# Oryza sativa LOC_Os12g17310, Myosin heavy chain, putative, expressed [Q2QU66]

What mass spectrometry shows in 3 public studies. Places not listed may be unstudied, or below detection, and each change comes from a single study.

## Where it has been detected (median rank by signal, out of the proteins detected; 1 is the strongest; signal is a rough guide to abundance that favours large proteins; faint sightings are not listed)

anther	rank 550 of 2000 (1 study)
shoot (Oryza sativa with Rhizoctonia solani)	rank 1600 of 4300 (1 study)
shoot	rank 1600 of 4300 (1 study)
leaf	rank 3100 of 6200 (1 study)

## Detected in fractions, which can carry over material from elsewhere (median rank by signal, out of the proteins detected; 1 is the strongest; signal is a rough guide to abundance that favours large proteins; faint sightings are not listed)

shoot, extracellular vesicles (Oryza sativa with Rhizoctonia solani)	rank 690 of 3300 (1 study)
shoot, extracellular vesicles	rank 820 of 3900 (1 study)